**Pseudomonas putida ureB (Urease subunit beta) [Q88J05]**

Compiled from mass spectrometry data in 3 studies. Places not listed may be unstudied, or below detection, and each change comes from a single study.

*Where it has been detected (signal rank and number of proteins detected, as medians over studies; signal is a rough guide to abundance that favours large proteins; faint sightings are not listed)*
* cultured cells; rank 1400 of 2100 (3 studies, 930 to 2500)

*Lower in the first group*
* 1 g/L isoprenol vs glucose [Pseudomonas putida KT2440 wild-type cells carrying plasmid pTE518]: 5.1× (n=2)
* 50 uM PQQ vs DMSO, start-phase culture [Pseudomonas putida KT2440 cells]: 2.1× (n=4)